# PC 16:1_18:0

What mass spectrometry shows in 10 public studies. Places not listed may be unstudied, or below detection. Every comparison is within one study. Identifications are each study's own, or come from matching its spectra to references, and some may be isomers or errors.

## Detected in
- MDA-MB-231 cells (Homo sapiens)  2 studies
- skeletal muscle (Danio rerio)  1 study
- tongue (Homo sapiens)  1 study
- dedifferentiated liposarcoma cells (Homo sapiens)  1 study
- MCF-7 cells (Homo sapiens)  1 study
- T-47D cells (Homo sapiens)  1 study
- A549 cells (Homo sapiens)  1 study
- dorsolateral prefrontal cortex (Homo sapiens)  1 study
- liver (Macaca fascicularis)  1 study
- blood serum (Macaca fascicularis)  1 study
- hepatic portal vein serum (Macaca fascicularis)  1 study
- KPC cells (Mus musculus)  1 study
- cultured cells (Mycoplasma mycoides)  1 study

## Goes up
- full-length NRF2 vs luciferase construct, both with doxycycline — human A549 lung cancer cells with doxycycline-inducible NRF2 shRNA and rescue construct — 1.5-fold (n=4)

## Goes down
- spontaneous type 2 diabetes vs healthy control, both on chow diet — liver of aged male cynomolgus macaques — 2.8-fold (n=3)
- Zeb1 stable knockdown vs shCtrl control — human MDA-MB-231 breast cancer cells — 2.7-fold (n=9)